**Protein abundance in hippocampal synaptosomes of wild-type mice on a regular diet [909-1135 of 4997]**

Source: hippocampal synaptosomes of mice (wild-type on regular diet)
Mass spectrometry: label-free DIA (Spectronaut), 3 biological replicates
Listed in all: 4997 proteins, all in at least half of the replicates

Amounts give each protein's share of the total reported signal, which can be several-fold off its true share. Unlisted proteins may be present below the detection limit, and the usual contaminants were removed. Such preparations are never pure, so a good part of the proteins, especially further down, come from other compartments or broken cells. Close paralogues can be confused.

gene	accession	protein name	share (%)	annotated in
Sri	Q6P069	Sorcin	0.014	cytoplasm and sarcoplasmic reticulum membrane
Txnl1	Q8CDN6	Thioredoxin-like protein 1	0.014	cytoplasm and nucleus
Pde1a	Q61481	Dual specificity calcium/calmodulin-dependent 3',5'-cyclic nucleotide phosphodiesterase 1A	0.014	cell projection and cilium
Gpd1	P13707	Glycerol-3-phosphate dehydrogenase [NAD(+)], cytoplasmic	0.014	cytoplasm
Nme1	P15532	Nucleoside diphosphate kinase A	0.014	cytoplasm and nucleus
Madd	Q80U28	MAP kinase-activating death domain protein	0.014	cell membrane and cytoplasm
Pik3r1	P26450	Phosphatidylinositol 3-kinase regulatory subunit alpha	0.014	
Map1lc3a	Q91VR7	Microtubule-associated protein 1 light chain 3 alpha	0.014	endomembrane system and cytoplasmic vesicle
Tprg1l	Q9DBS2	Tumor protein p63-regulated gene 1-like protein	0.014	cytoplasmic vesicle and secretory vesicle
Fabp7	P51880	Fatty acid-binding protein, brain	0.014	cytoplasm
Syt12	Q920N7	Synaptotagmin-12	0.014	cytoplasmic vesicle and secretory vesicle
Scamp3	O35609	Secretory carrier-associated membrane protein 3	0.014	membrane
Mtpn	P62774	Myotrophin	0.014	cytoplasm and nucleus
Asap1	Q9QWY8	Arf-GAP with SH3 domain, ANK repeat and PH domain-containing protein 1	0.014	cytoplasm and membrane
Klc2	O88448	Kinesin light chain 2	0.014	cytoplasm and cytoskeleton
Arhgap32	Q811P8	Rho GTPase-activating protein 32	0.014	postsynaptic density and cell projection
Doc2b	P70169	Double C2-like domain-containing protein beta	0.014	cytoplasm and cytoplasmic granule
Pals2	Q9JLB0	Protein PALS2	0.014	membrane
Synpr	Q8BGN8	Synaptoporin	0.014	cytoplasmic vesicle and secretory vesicle
Cacnb1	Q8R3Z5	Voltage-dependent L-type calcium channel subunit beta-1	0.014	cell membrane and sarcolemma
Hddc2	Q3SXD3	5'-deoxynucleotidase HDDC2	0.014	
Zc2hc1a	Q8BJH1	Zinc finger C2HC domain-containing protein 1A	0.014	
Ppif	Q99KR7	Peptidyl-prolyl cis-trans isomerase F, mitochondrial	0.014	mitochondrion
Hprt1	P00493	Hypoxanthine-guanine phosphoribosyltransferase	0.014	cytoplasm
Trappc3	O55013	Trafficking protein particle complex subunit 3	0.014	Golgi and endoplasmic reticulum
Armc1	Q9D7A8	Armadillo repeat-containing protein 1	0.014	cytoplasm and mitochondrion
Ola1	Q9CZ30	Obg-like ATPase 1	0.014	cytoplasm and nucleus
Begain	Q68EF6	Brain-enriched guanylate kinase-associated protein	0.014	cytoplasm and membrane
Pianp	Q6P1B3	PILR alpha-associated neural protein	0.014	membrane
Pip4k2b	Q80XI4	Phosphatidylinositol 5-phosphate 4-kinase type-2 beta	0.014	endoplasmic reticulum and cell membrane
Acot9	Q9R0X4	Acyl-coenzyme A thioesterase 9, mitochondrial	0.014	mitochondrion
Gng4	P50153	Guanine nucleotide-binding protein G(I)/G(S)/G(O) subunit gamma-4	0.014	cell membrane
Rabggta	Q9JHK4	Geranylgeranyl transferase type-2 subunit alpha	0.014	
Fis1	Q9CQ92	Mitochondrial fission 1 protein	0.014	mitochondrion and peroxisome
Astn1	Q61137	Astrotactin-1	0.014	cell membrane and perikaryon
Dnaja3	Q99M87	DnaJ homolog subfamily A member 3, mitochondrial	0.014	mitochondrion and cytoplasm
Psat1	Q99K85	Phosphoserine aminotransferase	0.014	
Txn	P10639	Thioredoxin	0.014	nucleus and cytoplasm
Rps25	P62852	Small ribosomal subunit protein eS25	0.014	cytoplasm
Me1	P06801	NADP-dependent malic enzyme	0.014	cytoplasm
Grcc10	O35127	Protein C10	0.013	cytoplasm
Nudt3	Q9JI46	Diphosphoinositol polyphosphate phosphohydrolase 1	0.013	cytoplasm and nucleus
Armc10	Q9D0L7	Armadillo repeat-containing protein 10	0.013	endoplasmic reticulum and mitochondrion
Mapre1	Q61166	Microtubule-associated protein RP/EB family member 1	0.013	cytoplasm and cytoskeleton
Ethe1	Q9DCM0	Persulfide dioxygenase ETHE1, mitochondrial	0.013	cytoplasm and nucleus
Atad3a	Q925I1	ATPase family AAA domain-containing protein 3A	0.013	mitochondrion
Hagh	Q99KB8	Hydroxyacylglutathione hydrolase, mitochondrial	0.013	mitochondrion and cytoplasm
Fahd2a	Q3TC72	Oxaloacetate tautomerase Fahd2a, mitochondrial	0.013	mitochondrion
Macf1	Q9QXZ0	Microtubule-actin cross-linking factor 1, isoforms 1/2/3/4	0.013	cytoplasm and cytoskeleton
Psmd11	Q8BG32	26S proteasome non-ATPase regulatory subunit 11	0.013	
Plppr4	Q7TME0	Phospholipid phosphatase-related protein type 4	0.013	postsynaptic density membrane
Pfn2	Q9JJV2	Profilin-2	0.013	cytoplasm and cytoskeleton
Elob	P62869	Elongin-B	0.013	nucleus
Adgrl1	Q80TR1	Adhesion G protein-coupled receptor L1	0.013	cell membrane and cell projection
Dync1li1	Q8R1Q8	Cytoplasmic dynein 1 light intermediate chain 1	0.013	cytoplasm and chromosome
Lxn	P70202	Latexin	0.013	cytoplasm
Tmx2	Q9D710	Thioredoxin-related transmembrane protein 2	0.013	endoplasmic reticulum and mitochondrion
Acyp1	P56376	Acylphosphatase-1	0.013	
Prxl2a	Q9CYH2	Peroxiredoxin-like 2A	0.013	cytoplasm and secreted
Plgrkt	Q9D3P8	Plasminogen receptor (KT)	0.013	cell membrane
Erp29	P57759	Endoplasmic reticulum resident protein 29	0.013	endoplasmic reticulum and melanosome
Tomm22	Q9CPQ3	Mitochondrial import receptor subunit TOM22 homolog	0.013	mitochondrion
Gng10	Q9CXP8	Guanine nucleotide-binding protein G(I)/G(S)/G(O) subunit gamma-10	0.013	cell membrane
Srr	Q9QZX7	Serine racemase	0.013	
Sgta	Q8BJU0	Small glutamine-rich tetratricopeptide repeat-containing protein alpha	0.013	cytoplasm and nucleus
Kif1a	P33173	Kinesin-like protein KIF1A	0.013	cytoplasm and cytoskeleton
Fam136a	Q9CR98	Protein FAM136A	0.013	
Nrgn	P60761	Neurogranin	0.013	cytoplasm and synapse
Actn4	P57780	Alpha-actinin-4	0.013	nucleus and cytoplasm
Ranbp1	P34022	Ran-specific GTPase-activating protein	0.013	
Cdc37	Q61081	Hsp90 co-chaperone Cdc37	0.013	cytoplasm
Grm5	Q3UVX5	Metabotropic glutamate receptor 5	0.013	cell membrane
Ociad2	Q9D8W7	OCIA domain-containing protein 2	0.013	endosome and mitochondrion
Brsk1	Q5RJI5	Serine/threonine-protein kinase BRSK1	0.013	cytoplasm and nucleus
Pck2	Q8BH04	Phosphoenolpyruvate carboxykinase [GTP], mitochondrial	0.013	mitochondrion
Nutf2	P61971	Nuclear transport factor 2	0.013	cytoplasm and cytosol
Iqgap2	Q3UQ44	Ras GTPase-activating-like protein IQGAP2	0.013	
Fkbp4	P30416	Peptidyl-prolyl cis-trans isomerase FKBP4	0.013	cytoplasm and cytosol
Sbf1	Q6ZPE2	Myotubularin-related protein 5	0.013	cytoplasm and perinuclear region
Sumo3	Q9Z172	Small ubiquitin-related modifier 3	0.013	cytoplasm and nucleus
Ap3m2	Q8R2R9	AP-3 complex subunit mu-2	0.013	Golgi and cytoplasmic vesicle membrane
Fkbp1a	P26883	Peptidyl-prolyl cis-trans isomerase FKBP1A	0.013	cytoplasm and cytosol
Mast4	Q811L6	Microtubule-associated serine/threonine-protein kinase 4	0.013	cytoplasm
Atad1	Q9D5T0	Outer mitochondrial transmembrane helix translocase	0.013	mitochondrion and peroxisome
Ass1	P16460	Argininosuccinate synthase	0.013	cytoplasm and cytosol
Sirt2	Q8VDQ8	NAD-dependent protein deacetylase sirtuin-2	0.013	nucleus and cytoplasm
Cacna1e	Q61290	Voltage-dependent R-type calcium channel subunit alpha-1E	0.013	membrane
Abr	Q5SSL4	Active breakpoint cluster region-related protein	0.013	cell projection and dendritic spine
Slc4a4	O88343	Electrogenic sodium bicarbonate cotransporter 1	0.013	basolateral cell membrane and cell membrane
Dclk1	Q9JLM8	Serine/threonine-protein kinase DCLK1	0.013	
Twf2	Q9Z0P5	Twinfilin-2	0.013	cytoplasm and cytoskeleton
Chmp4b	Q9D8B3	Charged multivesicular body protein 4b	0.013	cytoplasm and cytosol
Cyrib	Q921M7	CYFIP-related Rac1 interactor B	0.012	membrane and mitochondrion
Nars1	Q8BP47	Asparagine--tRNA ligase, cytoplasmic	0.012	cytoplasm
Ube2v2	Q9D2M8	Ubiquitin-conjugating enzyme E2 variant 2	0.012	
Agap3	Q8VHH5	Arf-GAP with GTPase, ANK repeat and PH domain-containing protein 3	0.012	cytoplasm
Eif4a1	P60843	Eukaryotic initiation factor 4A-I	0.012	cytoplasm and perinuclear region
Ggt7	Q99JP7	Glutathione hydrolase 7	0.012	membrane
Slc6a15	Q8BG16	Sodium-dependent neutral amino acid transporter B(0)AT2	0.012	membrane
Tmed5	Q9CXE7	Transmembrane emp24 domain-containing protein 5	0.012	endoplasmic reticulum and Golgi
Rps2	P25444	Small ribosomal subunit protein uS5	0.012	cytoplasm and nucleus
Fxyd6	Q9D164	FXYD domain-containing ion transport regulator 6	0.012	cell membrane
Ptpa	P58389	Serine/threonine-protein phosphatase 2A activator	0.012	cytoplasm and nucleus
Ezr	P26040	Ezrin	0.012	apical cell membrane and cell projection
Lrp1	Q91ZX7	Prolow-density lipoprotein receptor-related protein 1	0.012	cell membrane and membrane
Twf1	Q91YR1	Twinfilin-1	0.012	cytoplasm and cytoskeleton
Aifm3	Q3TY86	Apoptosis-inducing factor 3	0.012	mitochondrion
Farp1	F8VPU2	FERM, ARHGEF and pleckstrin domain-containing protein 1	0.012	cell membrane and synapse
Nefh	P19246	Neurofilament heavy polypeptide	0.012	cytoplasm and cytoskeleton
Ahcy	P50247	Adenosylhomocysteinase	0.012	cytoplasm and melanosome
Eef1g	Q9D8N0	Elongation factor 1-gamma	0.012	
Acad8	Q9D7B6	Isobutyryl-CoA dehydrogenase, mitochondrial	0.012	mitochondrion
Ptpra	P18052	Receptor-type tyrosine-protein phosphatase alpha	0.012	cell membrane and cell junction
Gnb5	P62881	Guanine nucleotide-binding protein subunit beta-5	0.012	membrane
Lrrtm1	Q8K377	Leucine-rich repeat transmembrane neuronal protein 1	0.012	cell membrane and postsynaptic cell membrane
Cit	P49025	Citron Rho-interacting kinase	0.012	cytoplasm
Pip4k2c	Q91XU3	Phosphatidylinositol 5-phosphate 4-kinase type-2 gamma	0.012	endoplasmic reticulum and cytoplasm
Cnksr2	Q80YA9	Connector enhancer of kinase suppressor of ras 2	0.012	cytoplasm and membrane
Atp5mk	Q78IK2	ATP synthase F(0) complex subunit k, mitochondrial	0.012	mitochondrion
Tbc1d24	Q3UUG6	TBC1 domain family member 24	0.012	cell membrane and cytoplasm
Cadm4	Q8R464	Cell adhesion molecule 4	0.012	membrane
Ykt6	Q9CQW1	Synaptobrevin homolog YKT6	0.012	cytoplasm and cytosol
Snph	Q80U23	Syntaphilin	0.012	membrane and synapse
Pacsin2	Q9WVE8	Protein kinase C and casein kinase substrate in neurons protein 2	0.012	cytoplasm and cytoskeleton
Hmgcl	P38060	Hydroxymethylglutaryl-CoA lyase, mitochondrial	0.012	mitochondrion and peroxisome
Cyb5a	P56395	Cytochrome b5	0.012	endoplasmic reticulum and microsome membrane
Micos13	Q8R404	MICOS complex subunit MIC13	0.012	mitochondrion
Rpl13	P47963	Large ribosomal subunit protein eL13	0.012	cytoplasm
Rgs17	Q9QZB0	Regulator of G-protein signaling 17	0.012	membrane and synapse
Rock2	P70336	Rho-associated protein kinase 2	0.012	cytoplasm and cell membrane
Ndufa3	Q9CQ91	NADH dehydrogenase [ubiquinone] 1 alpha subcomplex subunit 3	0.012	mitochondrion
Ildr2	B5TVM2	Immunoglobulin-like domain-containing receptor 2	0.012	endoplasmic reticulum and cell junction
Gabbr2	Q80T41	Gamma-aminobutyric acid type B receptor subunit 2	0.012	cell membrane and postsynaptic cell membrane
Ptk2b	Q9QVP9	Protein-tyrosine kinase 2-beta	0.012	cytoplasm and perinuclear region
Cntnap2	Q9CPW0	Contactin-associated protein-like 2	0.012	membrane and cell projection
Naxd	Q9CZ42	ATP-dependent (S)-NAD(P)H-hydrate dehydratase	0.012	mitochondrion
Vamp1	Q62442	Vesicle-associated membrane protein 1	0.012	cytoplasmic vesicle and secretory vesicle
Smap1	Q91VZ6	Stromal membrane-associated protein 1	0.012	cell membrane
Epdr1	Q99M71	Mammalian ependymin-related protein 1	0.012	lysosome and secreted
Bcas3	Q8CCN5	BCAS3 microtubule associated cell migration factor	0.012	nucleus and cytoplasm
Mtx1	P47802	Metaxin-1	0.012	mitochondrion
Rpl7	P14148	Large ribosomal subunit protein uL30	0.012	cytoplasm
Mthfd1	Q922D8	C-1-tetrahydrofolate synthase, cytoplasmic	0.012	cytoplasm
Lrrc59	Q922Q8	Leucine-rich repeat-containing protein 59	0.012	microsome membrane and endoplasmic reticulum
Scp2	P32020	Sterol carrier protein 2	0.011	cytoplasm and peroxisome
Oat	P29758	Ornithine aminotransferase, mitochondrial	0.011	mitochondrion
Rpl14	Q9CR57	Large ribosomal subunit protein eL14	0.011	cytoplasm
Pex5l	Q8C437	PEX5-related protein	0.011	cytoplasm and membrane
St13	Q99L47	Hsc70-interacting protein	0.011	cytoplasm
Mark1	Q8VHJ5	Serine/threonine-protein kinase MARK1	0.011	cell membrane and cytoplasm
Hdhd2	Q3UGR5	Haloacid dehalogenase-like hydrolase domain-containing protein 2	0.011	
Dst	Q91ZU6	Dystonin	0.011	cytoplasm and cytoskeleton
Plcl2	Q8K394	Inactive phospholipase C-like protein 2	0.011	cytoplasm
Tusc2	Q9WVF8	Tumor suppressor candidate 2	0.011	
Sugt1	Q9CX34	Protein SGT1 homolog	0.011	cytoplasm and nucleus
Itsn1	Q9Z0R4	Intersectin-1	0.011	endomembrane system and synapse
Aldh6a1	Q9EQ20	Methylmalonate-semialdehyde/malonate-semialdehyde dehydrogenase [acylating], mitochondrial	0.011	mitochondrion
Kif21a	Q9QXL2	Kinesin-like protein KIF21A	0.011	cytoplasm and cytoskeleton
Dnajc11	Q5U458	DnaJ homolog subfamily C member 11	0.011	mitochondrion
Cpne4	Q8BLR2	Copine-4	0.011	
Rpl10	Q6ZWV3	Large ribosomal subunit protein uL16	0.011	cytoplasm
Tmem121b	Q99MX7	Transmembrane protein 121B	0.011	
Macrod1	Q922B1	ADP-ribose glycohydrolase MACROD1	0.011	nucleus
Wasl	Q91YD9	Actin nucleation-promoting factor WASL	0.011	cytoplasm and cytoskeleton
Cox7c	P17665	Cytochrome c oxidase subunit 7C, mitochondrial	0.011	mitochondrion
Rps3	P62908	Small ribosomal subunit protein uS3	0.011	cytoplasm and nucleus
Arl8b	Q9CQW2	ADP-ribosylation factor-like protein 8B	0.011	late endosome membrane and lysosome
Eps15l1	Q60902	Epidermal growth factor receptor substrate 15-like 1	0.011	cell membrane and nucleus
Sars1	P26638	Serine--tRNA ligase, cytoplasmic	0.011	cytoplasm and nucleus
Endod1	Q8C522	Endonuclease domain-containing 1 protein	0.011	secreted
Tln2	Q71LX4	Talin-2	0.011	cytoplasm and cell junction
Vps26a	P40336	Vacuolar protein sorting-associated protein 26A	0.011	cytoplasm and endosome membrane
P4hb	P09103	Protein disulfide-isomerase	0.011	endoplasmic reticulum and melanosome
Ganab	Q8BHN3	Neutral alpha-glucosidase AB	0.011	endoplasmic reticulum and Golgi
Klc1	O88447	Kinesin light chain 1	0.011	cell projection and growth cone
Mog	Q61885	Myelin-oligodendrocyte glycoprotein	0.011	membrane
Mecr	Q9DCS3	Enoyl-[acyl-carrier-protein] reductase, mitochondrial	0.011	mitochondrion
Cyth1	Q9QX11	Cytohesin-1	0.011	cell membrane and cytoplasm
Rplp1	P47955	Large ribosomal subunit protein P1	0.011	
Abhd6	Q8R2Y0	Monoacylglycerol lipase ABHD6	0.011	late endosome membrane and lysosome
Ube2l3	P68037	Ubiquitin-conjugating enzyme E2 L3	0.011	nucleus and cytoplasm
C2cd2l	Q80X80	Phospholipid transfer protein C2CD2L	0.011	endoplasmic reticulum and cell membrane
Hdhd3	Q9CYW4	Haloacid dehalogenase-like hydrolase domain-containing protein 3	0.011	
Hcn2	O88703	Potassium/sodium hyperpolarization-activated cyclic nucleotide-gated channel 2	0.011	cell membrane
Gart	Q64737	Trifunctional purine biosynthetic protein adenosine-3	0.011	
Psmc2	P46471	26S proteasome regulatory subunit 7	0.011	cytoplasm
Arhgef7	Q9ES28	Rho guanine nucleotide exchange factor 7	0.011	cell junction and focal adhesion
Gk	Q64516	Glycerol kinase	0.011	mitochondrion and nucleus
Rimbp2	Q80U40	RIMS-binding protein 2	0.011	cell membrane and synapse
Hsbp1	Q9CQZ1	Heat shock factor-binding protein 1	0.011	nucleus
Gdap1	O88741	Ganglioside-induced differentiation-associated protein 1	0.011	mitochondrion and cytoplasm
Fam162a	Q9D6U8	Protein FAM162A	0.011	mitochondrion
Nf1	Q04690	Neurofibromin	0.011	nucleus and nucleolus
Glrx	Q9QUH0	Glutaredoxin-1	0.011	cytoplasm
Ppm1e	Q80TL0	Protein phosphatase 1E	0.011	nucleus and cytoplasm
Map6d1	Q14BB9	MAP6 domain-containing protein 1	0.011	Golgi and cytoplasm
Grpel1	Q99LP6	GrpE protein homolog 1, mitochondrial	0.011	mitochondrion
Plxna4	Q80UG2	Plexin-A4	0.011	cell membrane
Ntrk2	P15209	BDNF/NT-3 growth factors receptor	0.011	cell membrane and endosome membrane
Pgls	Q9CQ60	6-phosphogluconolactonase	0.011	cytoplasm
Efr3b	Q6ZQ18	Protein EFR3 homolog B	0.011	cell membrane and cytoplasm
Prkacb	P68181	cAMP-dependent protein kinase catalytic subunit beta	0.011	cytoplasm and cell membrane
Opa3	Q505D7	Optic atrophy 3 protein homolog	0.011	mitochondrion
Ptprz1	B9EKR1	Receptor-type tyrosine-protein phosphatase zeta	0.011	cell membrane and secreted
Clu	Q06890	Clusterin	0.011	secreted and nucleus
Iqsec3	Q3TES0	IQ motif and SEC7 domain-containing protein 3	0.011	cytoplasm and postsynaptic density
Tmem11	Q8BK08	Transmembrane protein 11, mitochondrial	0.011	mitochondrion
Prep	Q9QUR6	Prolyl endopeptidase	0.011	cytoplasm
Rpl23	P62830	Large ribosomal subunit protein uL14	0.01	cytoplasm
Cct5	P80316	T-complex protein 1 subunit epsilon	0.01	cytoplasm and cytoskeleton
Tppp3	Q9CRB6	Tubulin polymerization-promoting protein family member 3	0.01	cytoplasm and cytoskeleton
Tbcb	Q9D1E6	Tubulin-folding cofactor B	0.01	cytoplasm and cytoskeleton
Diras1	Q91Z61	GTP-binding protein Di-Ras1	0.01	cell membrane
Snx2	Q9CWK8	Sorting nexin-2	0.01	early endosome membrane and cell projection
Rpl12	P35979	Large ribosomal subunit protein uL11	0.01	cytoplasm
Mtfp1	Q9CRB8	Mitochondrial fission process protein 1	0.01	mitochondrion
Eci1	P42125	Enoyl-CoA delta isomerase 1, mitochondrial	0.01	mitochondrion
Hsd17b4	P51660	Peroxisomal multifunctional enzyme type 2	0.01	peroxisome
Nrxn3	Q6P9K9	Neurexin-3	0.01	presynaptic cell membrane
Acaa2	Q8BWT1	3-ketoacyl-CoA thiolase, mitochondrial	0.01	mitochondrion
Tmem160	Q9D938	Transmembrane protein 160	0.01	mitochondrion
Iscu	Q9D7P6	Iron-sulfur cluster assembly enzyme ISCU	0.01	mitochondrion
Inpp4a	Q9EPW0	Inositol polyphosphate-4-phosphatase type I A	0.01	early endosome membrane and recycling endosome membrane
Elfn2	Q68FM6	Protein phosphatase 1 regulatory subunit 29	0.01	membrane
Yars1	Q91WQ3	Tyrosine--tRNA ligase, cytoplasmic	0.01	cytoplasm and nucleus
Tpt1	P63028	Translationally-controlled tumor protein	0.01	cytoplasm
Arf4	P61750	ADP-ribosylation factor 4	0.01	Golgi and membrane